## Central carbon metabolites and amino acids in cultured uninfected human erythrocytes (targeted LC-MS, negative mode)

Human erythrocytes were cultured in RPMI 1640 with human serum under the conditions used to grow Babesia divergens, but without the parasite. Washed cell pellets were extracted with cold methanol. Glycolytic and pentose phosphate intermediates, citric acid cycle acids, cofactors and amino acids were measured by targeted LC-MS/MS.

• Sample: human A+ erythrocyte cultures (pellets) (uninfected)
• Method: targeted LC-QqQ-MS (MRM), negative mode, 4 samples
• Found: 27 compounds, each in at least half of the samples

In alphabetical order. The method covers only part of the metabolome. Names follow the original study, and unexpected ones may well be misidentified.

• 2-Oxoglutaric acid
• Asparagine
• Citric acid or Isocitric acid
• Dihydroxyacetone phosphate
• Fructose 6-phosphate
• Fumaric acid
• Glucose 6-phosphate
• Glutamic acid
• Glutamine
• Histidine
• Isoleucine
• Lactic acid
• Leucine
• Malic acid
• Methionine
• NAD+
• Pentose 5-phosphate
• Phenylalanine
• Phosphoenolpyruvic acid
• Proline
• Pyruvic acid
• Ribose 5-phosphate
• Sedoheptulose 7-phosphate
• Serine
• Succinic acid
• Threonine
• Tyrosine

Mature red cells have no mitochondria and rely on glycolysis and the pentose phosphate pathway. Citric acid cycle acids may come from the medium or from other cell types in the preparation.